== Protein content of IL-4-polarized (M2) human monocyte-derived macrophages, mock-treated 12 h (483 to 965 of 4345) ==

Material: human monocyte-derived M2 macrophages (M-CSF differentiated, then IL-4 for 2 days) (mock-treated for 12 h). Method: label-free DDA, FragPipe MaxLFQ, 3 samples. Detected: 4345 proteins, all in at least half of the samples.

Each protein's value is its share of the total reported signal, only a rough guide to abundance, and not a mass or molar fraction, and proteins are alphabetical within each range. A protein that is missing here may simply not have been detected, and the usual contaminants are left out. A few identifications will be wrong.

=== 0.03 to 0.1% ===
  ACO2 Aconitate hydratase, mitochondrial
  ACTR1A Alpha-centractin
  AKR1A1 Aldo-keto reductase family 1 member A1
  AP1B1 AP-1 complex subunit beta-1
  COLGALT1 Procollagen galactosyltransferase 1
  COX6C Cytochrome c oxidase subunit 6C
  DDX39B Spliceosome RNA helicase DDX39B
  DLST Dihydrolipoyllysine-residue succinyltransferase component of 2-oxoglutarate dehydrogenase complex, mitochondrial
  DPYSL2 Dihydropyrimidinase-related protein 2
  GLIPR2 Golgi-associated plant pathogenesis-related protein 1
  HYOU1 Hypoxia up-regulated protein 1
  LDHB L-lactate dehydrogenase B chain
  LRP1 Prolow-density lipoprotein receptor-related protein 1
  MNDA Myeloid cell nuclear differentiation antigen
  PSMA1 Proteasome subunit alpha type-1
  RBM3 RNA-binding protein 3
  RENBP N-acylglucosamine 2-epimerase
  RPL17 Large ribosomal subunit protein uL22
  RPL31 Large ribosomal subunit protein eL31
  RPS19 Small ribosomal subunit protein eS19
  SAR1A Small COPII coat GTPase SAR1A
  STT3B Dolichyl-diphosphooligosaccharide--protein glycosyltransferase subunit STT3B
  TMX1 Thioredoxin-related transmembrane protein 1

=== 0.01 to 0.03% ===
  ABHD12 Lysophosphatidylserine lipase ABHD12
  ABI1 Abl interactor 1
  ACAD9 Complex I assembly factor ACAD9, mitochondrial
  ACADM Medium-chain specific acyl-CoA dehydrogenase, mitochondrial
  ACAP2 Arf-GAP with coiled-coil, ANK repeat and PH domain-containing protein 2
  ACAT1 Acetyl-CoA acetyltransferase, mitochondrial
  ACE Angiotensin-converting enzyme
  ACOT1 Acyl-coenzyme A thioesterase 1
  ACOT13 Acyl-coenzyme A thioesterase 13
  ACSL3 Fatty acid CoA ligase Acsl3
  ADH5 Alcohol dehydrogenase class-3
  AGPS Alkyldihydroxyacetonephosphate synthase, peroxisomal
  AIF1 Allograft inflammatory factor 1
  AIFM1 Apoptosis-inducing factor 1, mitochondrial
  AIMP2 Aminoacyl tRNA synthase complex-interacting multifunctional protein 2
  ALDH2 Aldehyde dehydrogenase, mitochondrial
  ALDH3A2 Aldehyde dehydrogenase family 3 member A2
  ALDH4A1 Delta-1-pyrroline-5-carboxylate dehydrogenase, mitochondrial
  ALDH5A1 Succinate-semialdehyde dehydrogenase, mitochondrial
  ALDH9A1 4-trimethylaminobutyraldehyde dehydrogenase
  AMDHD2 N-acetylglucosamine-6-phosphate deacetylase
  ANP32B Acidic leucine-rich nuclear phosphoprotein 32 family member B
  ANXA11 Annexin A11
  AP1G1 AP-1 complex subunit gamma-1
  AP2A1 AP-2 complex subunit alpha-1
  AP2M1 AP-2 complex subunit mu
  AP2S1 AP-2 complex subunit sigma
  APOL2 Apolipoprotein L2
  ARF4 ADP-ribosylation factor 4
  ARF6 ADP-ribosylation factor 6
  ARSB Arylsulfatase B
  ASPH Aspartyl/asparaginyl beta-hydroxylase
  ATG7 Ubiquitin-like modifier-activating enzyme ATG7
  ATL3 Atlastin-3
  ATP1B3 Sodium/potassium-transporting ATPase subunit beta-3
  ATP5MF ATP synthase F(0) complex subunit f, mitochondrial
  ATP5MG ATP synthase F(0) complex subunit g, mitochondrial
  ATP5MK ATP synthase F(0) complex subunit k, mitochondrial
  ATP6AP1 V-type proton ATPase subunit S1
  ATP6V0A1 V-type proton ATPase 116 kDa subunit a 1
  ATP6V0C V-type proton ATPase 16 kDa proteolipid subunit c
  ATP6V1C1 V-type proton ATPase subunit C 1
  ATP6V1D V-type proton ATPase subunit D
  ATP6V1H V-type proton ATPase subunit H
  BCAT1 Branched-chain-amino-acid aminotransferase, cytosolic
  BCL2L13 Bcl-2-like protein 13
  BSG Basigin
  BST1 ADP-ribosyl cyclase/cyclic ADP-ribose hydrolase 2
  C1QBP Complement component 1 Q subcomponent-binding protein, mitochondrial
  CAB39 Calcium-binding protein 39
  CALCOCO1 Calcium-binding and coiled-coil domain-containing protein 1
  CAPN1 Calpain-1 catalytic subunit
  CAPNS1 Calpain small subunit 1
  CAST Calpastatin
  CCDC43 Coiled-coil domain-containing protein 43
  CCDC88A Girdin
  CCS Copper chaperone for superoxide dismutase
  CCT2 T-complex protein 1 subunit beta
  CCT4 T-complex protein 1 subunit delta
  CCT5 T-complex protein 1 subunit epsilon
  CCT6A T-complex protein 1 subunit zeta
  CCT7 T-complex protein 1 subunit eta
  CCT8 T-complex protein 1 subunit theta
  CD151 CD151 antigen
  CD276 CD276 antigen
  CD2AP CD2-associated protein
  CD36 Platelet glycoprotein 4
  CD53 Leukocyte surface antigen CD53
  CD84 SLAM family member 5
  CDC37 Hsp90 co-chaperone Cdc37
  CDS2 Phosphatidate cytidylyltransferase 2
  CHMP4B Charged multivesicular body protein 4b
  CKAP4 Cytoskeleton-associated protein 4
  CLIP2 CAP-Gly domain-containing linker protein 2
  CLPTM1 Putative lipid scramblase CLPTM1
  CLTB Clathrin light chain B
  CNPY2 Protein canopy homolog 2
  CNPY3 Protein canopy homolog 3
  COPB1 Coatomer subunit beta
  COPB2 Coatomer subunit beta'
  COPZ1 Coatomer subunit zeta-1
  CORO1B Coronin-1B
  COX5B Cytochrome c oxidase subunit 5B, mitochondrial
  COX6A1 Cytochrome c oxidase subunit 6A1, mitochondrial
  CPPED1 Serine/threonine-protein phosphatase CPPED1
  CPT1A Carnitine O-palmitoyltransferase 1, liver isoform
  CPT2 Carnitine O-palmitoyltransferase 2, mitochondrial
  CREG1 Protein CREG1
  CYB5A Cytochrome b5
  CYB5B Cytochrome b5 type B
  CYB5R1 NADH-cytochrome b5 reductase 1
  CYCS Cytochrome c
  CYFIP1 Cytoplasmic FMR1-interacting protein 1
  CYRIB CYFIP-related Rac1 interactor B
  DAD1 Dolichyl-diphosphooligosaccharide--protein glycosyltransferase subunit DAD1
  DARS1 Aspartate--tRNA ligase, cytoplasmic
  DBNL Drebrin-like protein
  DDX5 Probable ATP-dependent RNA helicase DDX5
  DENR Density-regulated protein
  DHRS7 Dehydrogenase/reductase SDR family member 7
  DHX9 ATP-dependent RNA helicase A
  DLD Dihydrolipoyl dehydrogenase, mitochondrial
  DNAJB11 DnaJ homolog subfamily B member 11
  DNAJC3 DnaJ homolog subfamily C member 3
  DNAJC5 DnaJ homolog subfamily C member 5
  DNASE2 Deoxyribonuclease-2-alpha
  DPP7 Dipeptidyl peptidase 2
  DYNC1H1 Cytoplasmic dynein 1 heavy chain 1
  DYNC1I2 Cytoplasmic dynein 1 intermediate chain 2
  DYNLL1 Dynein light chain 1, cytoplasmic
  DYSF Dysferlin
  ECI1 Enoyl-CoA delta isomerase 1, mitochondrial
  ECM1 Extracellular matrix protein 1
  EDF1 Endothelial differentiation-related factor 1
  EEA1 Early endosome antigen 1
  EHD4 EH domain-containing protein 4
  EIF3A Eukaryotic translation initiation factor 3 subunit A
  EIF3B Eukaryotic translation initiation factor 3 subunit B
  ELOB Elongin-B
  ELOC Elongin-C
  EPB41L1 Band 4.1-like protein 1
  EPB41L3 Band 4.1-like protein 3
  EPRS1 Bifunctional glutamate/proline--tRNA ligase
  ERAP1 Endoplasmic reticulum aminopeptidase 1
  ERH Enhancer of rudimentary homolog
  ERLIN2 Erlin-2
  ERO1A ERO1-like protein alpha
  ETFA Electron transfer flavoprotein subunit alpha, mitochondrial
  ETFB Electron transfer flavoprotein subunit beta
  EVL Ena/VASP-like protein
  EZR Ezrin
  FABP4 Fatty acid-binding protein, adipocyte
  FCGR2B Low affinity immunoglobulin gamma Fc region receptor II-b
  FCGRT IgG receptor FcRn large subunit p51
  FH Fumarate hydratase, mitochondrial
  FKBP15 FK506-binding protein 15
  FKBP2 Peptidyl-prolyl cis-trans isomerase FKBP2
  FLII Protein flightless-1 homolog
  FLOT2 Flotillin-2
  FUS RNA-binding protein FUS
  G3BP1 Ras GTPase-activating protein-binding protein 1
  GARS1 Glycine--tRNA ligase
  GART Trifunctional purine biosynthetic protein adenosine-3
  GET3 ATPase GET3
  GLA Alpha-galactosidase A
  GLB1 Beta-galactosidase
  GLMP Glycosylated lysosomal membrane protein
  GLS Glutaminase kidney isoform, mitochondrial
  GMFG Glia maturation factor gamma
  GNAI3 Guanine nucleotide-binding protein G(i) subunit alpha-3
  GNB4 Guanine nucleotide-binding protein subunit beta-4
  GNPDA1 Glucosamine-6-phosphate deaminase 1
  GOT2 Aspartate aminotransferase, mitochondrial
  GPD2 Glycerol-3-phosphate dehydrogenase, mitochondrial
  GPX4 Phospholipid hydroperoxide glutathione peroxidase GPX4
  GRB2 Growth factor receptor-bound protein 2
  GSR Glutathione reductase, mitochondrial
  GSTK1 Glutathione S-transferase kappa 1
  GUSB Beta-glucuronidase
  H1-2 Histone H1.2
  H1-3 Histone H1.3
  H2AC21 Histone H2A type 2-B
  HADH Hydroxyacyl-coenzyme A dehydrogenase, mitochondrial
  HDGF Hepatoma-derived growth factor
  HDLBP Vigilin
  HK1 Hexokinase-1
  HLA-DQA1 HLA class II histocompatibility antigen, DQ alpha 1 chain
  HLA-E HLA class I histocompatibility antigen, alpha chain E
  HMGB2 High mobility group protein B2
  HMOX1 Heme oxygenase 1
  HMOX2 Heme oxygenase 2
  HNRNPA0 Heterogeneous nuclear ribonucleoprotein A0
  HNRNPDL Heterogeneous nuclear ribonucleoprotein D-like
  HNRNPH1 Heterogeneous nuclear ribonucleoprotein H
  HNRNPUL1 Heterogeneous nuclear ribonucleoprotein U-like protein 1
  HNRNPUL2 Heterogeneous nuclear ribonucleoprotein U-like protein 2
  HSD17B11 Estradiol 17-beta-dehydrogenase 11
  HSPA4 Heat shock 70 kDa protein 4
  HSPE1 10 kDa heat shock protein, mitochondrial
  HSPH1 Heat shock protein 105 kDa
  HVCN1 Voltage-gated hydrogen channel 1
  IARS2 Isoleucine--tRNA ligase, mitochondrial
  IFI16 Gamma-interferon-inducible protein 16
  ILF2 Interleukin enhancer-binding factor 2
  ILF3 Interleukin enhancer-binding factor 3
  IMMT MICOS complex subunit MIC60
  IQGAP2 Ras GTPase-activating-like protein IQGAP2
  IREB2 Iron-responsive element-binding protein 2
  ITGA3 Integrin alpha-3
  ITGA5 Integrin alpha-5
  ITPR2 Inositol 1,4,5-trisphosphate-gated calcium channel ITPR2
  KARS1 Lysine--tRNA ligase
  KCNAB2 Voltage-gated potassium channel subunit beta-2
  KCTD12 BTB/POZ domain-containing protein KCTD12
  KHDRBS1 KH domain-containing, RNA-binding, signal transduction-associated protein 1
  KHSRP Far upstream element-binding protein 2
  KIF5B Kinesin-1 heavy chain
  KPNA4 Importin subunit alpha-3
  KPNB1 Importin subunit beta-1
  KTN1 Kinectin
  LAMTOR4 Ragulator complex protein LAMTOR4
  LAMTOR5 Ragulator complex protein LAMTOR5
  LAP3 Cytosol aminopeptidase
  LILRB4 Leukocyte immunoglobulin-like receptor subfamily B member 4
  LMAN1 Protein ERGIC-53
  LMAN2 Vesicular integral-membrane protein VIP36
  LMNB1 Lamin-B1
  LONP1 Lon protease homolog, mitochondrial
  LPXN Leupaxin
  LRPPRC Leucine-rich PPR motif-containing protein, mitochondrial
  LRRC25 Leucine-rich repeat-containing protein 25
  LRRFIP1 Leucine-rich repeat flightless-interacting protein 1
  MAGT1 Dolichyl-diphosphooligosaccharide--protein glycosyltransferase subunit MAGT1
  MANF Mesencephalic astrocyte-derived neurotrophic factor
  MAP4 Microtubule-associated protein 4
  MAPRE1 Microtubule-associated protein RP/EB family member 1
  MARS1 Methionine--tRNA ligase, cytoplasmic
  ME2 NAD-dependent malic enzyme, mitochondrial
  MESD LRP chaperone MESD
  MGAT1 Alpha-1,3-mannosyl-glycoprotein 2-beta-N-acetylglucosaminyltransferase
  MICAL1 [F-actin]-monooxygenase MICAL1
  MLEC Malectin
  MOGS Mannosyl-oligosaccharide glucosidase
  MPO Myeloperoxidase
  MT-ATP6 ATP synthase F(0) complex subunit a
  MTA2 Metastasis-associated protein MTA2
  MTDH Protein LYRIC
  MTHFD1 C-1-tetrahydrofolate synthase, cytoplasmic
  MYADM Myeloid-associated differentiation marker
  MYO1F Unconventional myosin-If
  MYO1G Unconventional myosin-Ig
  MYO5A Unconventional myosin-Va
  MYO9B Unconventional myosin-IXb
  MYOF Myoferlin
  NACA Nascent polypeptide-associated complex subunit alpha, muscle-specific form
  NAGA Alpha-N-acetylgalactosaminidase
  NAGPA N-acetylglucosamine-1-phosphodiester alpha-N-acetylglucosaminidase
  NAMPT Nicotinamide phosphoribosyltransferase
  NAP1L1 Nucleosome assembly protein 1-like 1
  NAPA Alpha-soluble NSF attachment protein
  NARS1 Asparagine--tRNA ligase, cytoplasmic
  NCLN BOS complex subunit NCLN
  NDUFA13 NADH dehydrogenase [ubiquinone] 1 alpha subcomplex subunit 13
  NDUFA9 NADH dehydrogenase [ubiquinone] 1 alpha subcomplex subunit 9, mitochondrial
  NDUFB10 NADH dehydrogenase [ubiquinone] 1 beta subcomplex subunit 10
  NENF Neudesin
  NIPSNAP2 Protein NipSnap homolog 2
  NNT NAD(P) transhydrogenase, mitochondrial
  NONO Non-POU domain-containing octamer-binding protein
  NPL N-acetylneuraminate lyase
  NSF Vesicle-fusing ATPase
  NUCB1 Nucleobindin-1
  NUCKS1 Nuclear ubiquitous casein and cyclin-dependent kinase substrate 1
  OAS1 2'-5'-oligoadenylate synthase 1
  OGDH 2-oxoglutarate dehydrogenase complex component E1
  OSGEP tRNA N6-adenosine threonylcarbamoyltransferase
  OSTF1 Osteoclast-stimulating factor 1
  PABPC1 Polyadenylate-binding protein 1
  PABPC4 Polyadenylate-binding protein 4
  PACSIN2 Protein kinase C and casein kinase substrate in neurons protein 2
  PAK2 Serine/threonine-protein kinase PAK 2
  PCK2 Phosphoenolpyruvate carboxykinase [GTP], mitochondrial
  PCYT1A Choline-phosphate cytidylyltransferase A
  PDCD6IP Programmed cell death 6-interacting protein
  PDHA1 Pyruvate dehydrogenase E1 component subunit alpha, somatic form, mitochondrial
  PEBP1 Phosphatidylethanolamine-binding protein 1
  PECAM1 Platelet endothelial cell adhesion molecule
  PFKL ATP-dependent 6-phosphofructokinase, liver type
  PGRMC1 Membrane-associated progesterone receptor component 1
  PGRMC2 Membrane-associated progesterone receptor component 2
  PICALM Phosphatidylinositol-binding clathrin assembly protein
  PLA2G15 Lysosomal phospholipase A and acyltransferase
  PLA2G7 Platelet-activating factor acetylhydrolase
  PLBD1 Phospholipase B-like 1
  PLEK Pleckstrin
  PLIN3 Perilipin-3
  PLOD3 Multifunctional procollagen lysine hydroxylase and glycosyltransferase LH3
  PMPCA Mitochondrial-processing peptidase subunit alpha
  POR NADPH--cytochrome P450 reductase
  PPA2 Inorganic pyrophosphatase 2, mitochondrial
  PPIF Peptidyl-prolyl cis-trans isomerase F, mitochondrial
  PPP1CA Serine/threonine-protein phosphatase PP1-alpha catalytic subunit
  PPP1R7 Protein phosphatase 1 regulatory subunit 7
  PPP2R1A Serine/threonine-protein phosphatase 2A 65 kDa regulatory subunit A alpha isoform
  PRDX5 Peroxiredoxin-5, mitochondrial
  PRDX6 Peroxiredoxin-6
  PRKACA cAMP-dependent protein kinase catalytic subunit alpha
  PRKAR1A cAMP-dependent protein kinase type I-alpha regulatory subunit
  PSMA2 Proteasome subunit alpha type-2
  PSMA3 Proteasome subunit alpha type-3
  PSMA4 Proteasome subunit alpha type-4
  PSMA7 Proteasome subunit alpha type-7
  PSMB1 Proteasome subunit beta type-1
  PSMB3 Proteasome subunit beta type-3
  PSMB4 Proteasome subunit beta type-4
  PSMB8 Proteasome subunit beta type-8
  PSMC1 26S proteasome regulatory subunit 4
  PSMC2 26S proteasome regulatory subunit 7
  PSMC4 26S proteasome regulatory subunit 6B
  PSMC5 26S proteasome regulatory subunit 8
  PSMD1 26S proteasome non-ATPase regulatory subunit 1
  PSMD10 26S proteasome non-ATPase regulatory subunit 10
  PSMD4 26S proteasome non-ATPase regulatory subunit 4
  PSMD6 26S proteasome non-ATPase regulatory subunit 6
  PSME2 Proteasome activator complex subunit 2
  PTGES3 Prostaglandin E synthase 3
  PTPN1 Tyrosine-protein phosphatase non-receptor type 1
  PTPN6 Tyrosine-protein phosphatase non-receptor type 6
  PTPRJ Receptor-type tyrosine-protein phosphatase eta
  PYGL Glycogen phosphorylase, liver form
  RAB11B Ras-related protein Rab-11B
  RAB11FIP1 Rab11 family-interacting protein 1
  RAB14 Ras-related protein Rab-14
  RAB18 Ras-related protein Rab-18
  RAB2A Ras-related protein Rab-2A
  RAB32 Ras-related protein Rab-32
  RAB6A Ras-related protein Rab-6A
  RAB8B Ras-related protein Rab-8B
  RAD23B UV excision repair protein RAD23 homolog B
  RALA Ras-related protein Ral-A
  RALB Ras-related protein Ral-B
  RALY RNA-binding protein Raly
  RARS1 Arginine--tRNA ligase, cytoplasmic
  RBBP4 Histone-binding protein RBBP4
  RBBP5 Retinoblastoma-binding protein 5
  RBMX RNA-binding motif protein, X chromosome
  RDX Radixin
  RER1 Protein RER1
  RETSAT All-trans-retinol 13,14-reductase
  RHOG Rho-related GTP-binding protein RhoG
  RNASET2 Ribonuclease T2
  RP2 Protein XRP2
  RPL10 Large ribosomal subunit protein uL16
  RPL13A Large ribosomal subunit protein uL13
  RPL21 Large ribosomal subunit protein eL21
  RPL23 Large ribosomal subunit protein uL14
  RPL23A Large ribosomal subunit protein uL23
  RPL24 Large ribosomal subunit protein eL24
  RPL27A Large ribosomal subunit protein uL15
  RPL28 Large ribosomal subunit protein eL28
  RPL29 Large ribosomal subunit protein eL29
  RPL32 Large ribosomal subunit protein eL32
  RPL34 Large ribosomal subunit protein eL34
  RPL35 Large ribosomal subunit protein uL29
  RPL35A Large ribosomal subunit protein eL33
  RPL36AL Ribosomal protein eL42-like
  RPL38 Large ribosomal subunit protein eL38
  RPL7A Large ribosomal subunit protein eL8
  RPL8 Large ribosomal subunit protein uL2
  RPS10 Small ribosomal subunit protein eS10
  RPS12 Small ribosomal subunit protein eS12
  RPS15 Small ribosomal subunit protein uS19
  RPS17 Small ribosomal subunit protein eS17
  RPS23 Small ribosomal subunit protein uS12
  RPS24 Small ribosomal subunit protein eS24
  RPS26 Small ribosomal subunit protein eS26
  RPS27 Small ribosomal subunit protein eS27
  RPS5 Small ribosomal subunit protein uS7
  RPS6KA1 Ribosomal protein S6 kinase alpha-1
  RRBP1 Ribosome-binding protein 1
  SAFB Scaffold attachment factor B1
  SAP18 Histone deacetylase complex subunit SAP18
  SASH3 SAM and SH3 domain-containing protein 3
  SCAMP1 Secretory carrier-associated membrane protein 1
  SCAMP2 Secretory carrier-associated membrane protein 2
  SCARB1 Scavenger receptor class B member 1
  SCCPDH Saccharopine dehydrogenase-like oxidoreductase
  SCPEP1 Retinoid-inducible serine carboxypeptidase
  SDHA Succinate dehydrogenase [ubiquinone] flavoprotein subunit, mitochondrial
  SEC11A Signal peptidase complex catalytic subunit SEC11A
  SEC61B Protein transport protein Sec61 subunit beta
  SEPTIN2 Septin-2
  SEPTIN6 Septin-6
  SEPTIN9 Septin-9
  SERBP1 SERPINE1 mRNA-binding protein 1
  SH3BGRL Adapter SH3BGRL
  SHMT2 Serine hydroxymethyltransferase, mitochondrial
  SLC16A3 Monocarboxylate transporter 4
  SLC17A5 Sialin
  SLC25A1 Tricarboxylate transport protein, mitochondrial
  SLC25A11 Mitochondrial 2-oxoglutarate/malate carrier protein
  SLC25A20 Mitochondrial carnitine/acylcarnitine carrier protein
  SLC25A24 Mitochondrial adenyl nucleotide antiporter SLC25A24
  SLC29A3 Equilibrative nucleoside transporter 3
  SLC37A2 Glucose-6-phosphate exchanger SLC37A2
  SLC3A2 Amino acid transporter heavy chain SLC3A2
  SMAP Small acidic protein
  SNCA Alpha-synuclein
  SNRPD1 Small nuclear ribonucleoprotein Sm D1
  SNRPD2 Small nuclear ribonucleoprotein Sm D2
  SNRPD3 Small nuclear ribonucleoprotein Sm D3
  SNX2 Sorting nexin-2
  SNX3 Sorting nexin-3
  SPCS2 Signal peptidase complex subunit 2
  SQSTM1 Sequestosome-1
  SRSF1 Serine/arginine-rich splicing factor 1
  SRSF2 Serine/arginine-rich splicing factor 2
  SRSF4 Serine/arginine-rich splicing factor 4
  SRSF7 Serine/arginine-rich splicing factor 7
  SSB Lupus La protein
  SSBP1 Single-stranded DNA-binding protein, mitochondrial
  SSR3 Translocon-associated protein subunit gamma
  STAT1 Signal transducer and activator of transcription 1-alpha/beta
  STIP1 Stress-induced-phosphoprotein 1
  STMN1 Stathmin
  STT3A Dolichyl-diphosphooligosaccharide--protein glycosyltransferase subunit STT3A
  STX12 Syntaxin-12
  STX7 Syntaxin-7
  STXBP2 Syntaxin-binding protein 2
  SUB1 Activated RNA polymerase II transcriptional coactivator p15
  SUCLG1 Succinate--CoA ligase [ADP/GDP-forming] subunit alpha, mitochondrial
  SULT1A1 Sulfotransferase 1A1
  SUMO3 Small ubiquitin-related modifier 3
  SUN2 SUN domain-containing protein 2
  SURF4 Surfeit locus protein 4
  SYPL1 Synaptophysin-like protein 1
  TBC1D2 TBC1 domain family member 2A
  TBXAS1 Thromboxane-A synthase
  TCP1 T-complex protein 1 subunit alpha
  TFCP2 Alpha-globin transcription factor CP2
  THRAP3 Thyroid hormone receptor-associated protein 3
  TIMM44 Mitochondrial import inner membrane translocase subunit TIM44
  TM9SF1 Transmembrane 9 superfamily member 1
  TM9SF2 Transmembrane 9 superfamily member 2
  TM9SF3 Transmembrane 9 superfamily member 3
  TMED2 Transmembrane emp24 domain-containing protein 2
  TMED7 Transmembrane emp24 domain-containing protein 7
  TMEM205 Transmembrane protein 205
  TMEM43 Transmembrane protein 43
  TMOD3 Tropomodulin-3
  TMPO Lamina-associated polypeptide 2, isoforms beta/gamma
  TMX3 Protein disulfide-isomerase TMX3
  TNFSF13 Tumor necrosis factor ligand superfamily member 13
  TOMM40 Mitochondrial import receptor subunit TOM40 homolog
  TOR1AIP1 Torsin-1A-interacting protein 1
  TPD52L2 Tumor protein D54
  TRA2B Transformer-2 protein homolog beta
  TRIM25 E3 ubiquitin/ISG15 ligase TRIM25
  TRIM28 Transcription intermediary factor 1-beta
  TTYH3 Protein tweety homolog 3
  TWF2 Twinfilin-2
  TXNDC5 Thioredoxin domain-containing protein 5
  TXNRD1 Thioredoxin reductase 1, cytoplasmic
  U2AF2 Splicing factor U2AF 65 kDa subunit
  UBA1 Ubiquitin-like modifier-activating enzyme 1
  UCHL1 Ubiquitin carboxyl-terminal hydrolase isozyme L1
  UGGT1 UDP-glucose:glycoprotein glucosyltransferase 1
  UGP2 UTP--glucose-1-phosphate uridylyltransferase
  UQCRFS1 Cytochrome b-c1 complex subunit Rieske, mitochondrial
  UQCRH Cytochrome b-c1 complex subunit 6, mitochondrial
  UQCRQ Cytochrome b-c1 complex subunit 8
  VAMP3 Vesicle-associated membrane protein 3
  VKORC1 Vitamin K epoxide reductase complex subunit 1
  VPS13C Intermembrane lipid transfer protein VPS13C
  VPS29 Vacuolar protein sorting-associated protein 29
  VPS35 Vacuolar protein sorting-associated protein 35
  VPS52 Vacuolar protein sorting-associated protein 52 homolog
  XRCC6 X-ray repair cross-complementing protein 6
  ZFYVE16 Zinc finger FYVE domain-containing protein 16
  ZMPSTE24 CAAX prenyl protease 1 homolog